Lipid species in cultured human multiple myeloma cell lines

Multiple myeloma is a cancer of antibody-producing plasma cells, and its cell lines grow in suspension. These lines were cultured untreated in RPMI 1640 or IMDM with fetal bovine serum, pelleted, washed and extracted with isopropanol for a targeted LC-MS lipid panel.

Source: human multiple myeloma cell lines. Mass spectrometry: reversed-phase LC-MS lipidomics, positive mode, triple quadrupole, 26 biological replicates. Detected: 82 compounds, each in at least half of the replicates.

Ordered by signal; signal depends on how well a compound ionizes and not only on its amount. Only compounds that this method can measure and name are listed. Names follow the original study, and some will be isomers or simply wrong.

| molecule | seen in |
| --- | --- |
| PC 34:1 | 26/26 |
| PC 36:2 | 26/26 |
| PC 32:1 | 26/26 |
| PC 34:2 | 26/26 |
| SM 40:1;O2 | 26/26 |
| SM 34:1;O2 | 26/26 |
| PC 36:1 | 26/26 |
| PC 36:4 | 26/26 |
| PC 38:5 | 26/26 |
| PC 32:0 | 26/26 |
| PC 38:4 | 26/26 |
| PC 36:3 | 26/26 |
| SM with a 22:1 acyl chain | 23/26 |
| SM with a 24:1 acyl chain | 26/26 |
| PC 38:6 | 26/26 |
| PC 38:2 | 26/26 |
| SM 34:2;O2 | 26/26 |
| TG 52:2 | 26/26 |
| PC 32:2 | 26/26 |
| TG 56:6 | 25/26 |
| TG 54:3 | 26/26 |
| LPC 16:0 | 26/26 |
| TG 54:2 | 25/26 |
| TG 56:8 | 23/26 |
| TG 52:1 | 25/26 |
| TG 50:1 | 26/26 |
| LPC 18:0 | 26/26 |
| SM with a 14:0 acyl chain | 26/26 |
| TG 56:5 | 24/26 |
| SM with a 24:0 acyl chain | 19/26 |
| TG 54:4 | 26/26 |
| TG 58:6 | 25/26 |
| TG 52:3 | 26/26 |
| TG 54:6 | 26/26 |
| TG 58:7 | 25/26 |
| TG 54:5 | 26/26 |
| TG 56:7 | 25/26 |
| PC 40:6 | 21/26 |
| TG 50:2 | 26/26 |
| LPC 20:3 | 17/26 |
| PC 34:3 | 22/26 |
| TG 58:8 | 25/26 |
| PC 34:4 | 23/26 |
| TG 56:4 | 22/26 |
| TG 56:3 | 25/26 |
| CE 18:1 | 25/26 |
| LPC 18:1 | 26/26 |
| LPC 20:4 | 19/26 |
| DG 34:2 | 25/26 |
| LPE 22:6 | 24/26 |
| TG 48:1 | 25/26 |
| TG 52:4 | 24/26 |
| SM with a 18:1 acyl chain | 26/26 |
| TG 54:7 | 23/26 |
| TG 52:5 | 25/26 |
| DG 36:1 | 24/26 |
| TG 50:3 | 24/26 |
| TG 48:2 | 25/26 |
| DG 34:1 | 24/26 |
| SM with a 18:0 acyl chain | 21/26 |
| TG 54:1 | 20/26 |
| LPE 18:0 | 22/26 |
| TG 48:0 | 23/26 |
| TG 56:2 | 20/26 |
| CE 20:4 | 26/26 |
| TG 50:0 | 20/26 |
| CE 18:2 | 25/26 |
| TG 46:1 | 20/26 |
| LPE 18:1 | 21/26 |
| SM with a 18:2 acyl chain | 19/26 |
| DG 36:2 | 22/26 |
| CE 22:6 | 19/26 |
| TG 46:0 | 15/26 |
| CE 16:1 | 24/26 |
| CE 16:0 | 24/26 |
| LPE 16:0 | 20/26 |
| LPE 20:4 | 15/26 |
| CE 20:5 | 18/26 |
| CE 20:3 | 17/26 |
| LPC 16:1 | 14/26 |
| TG 48:3 | 14/26 |
| CE 18:0 | 15/26 |

Besides the usual leading phosphatidylcholines, polyunsaturated species such as PC 36:4, PC 38:5 and PC 38:4 rank notably high. Cholesteryl esters sit low in the list, with CE 18:1 below many triglyceride species.